## Equus caballus MCAM melanoma cell adhesion molecule

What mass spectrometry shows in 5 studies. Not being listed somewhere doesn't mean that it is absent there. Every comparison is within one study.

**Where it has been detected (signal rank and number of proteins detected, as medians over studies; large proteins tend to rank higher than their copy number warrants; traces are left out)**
superficial digital flexor tendon	#390 of 4600 (1 study)
common digital extensor tendon	#380 of 3800 (1 study)
deep digital flexor tendon	#480 of 3900 (1 study)
right atrium	#1200 of 3900 (2 studies)
left atrium	#1500 of 3100 (3 studies, 990 to 1600)
endometrium	#1200 of 2000 (1 study)
right ventricle	#1900 of 4600 (1 study)
left ventricle	#1700 of 3600 (2 studies, 1700 to 1800)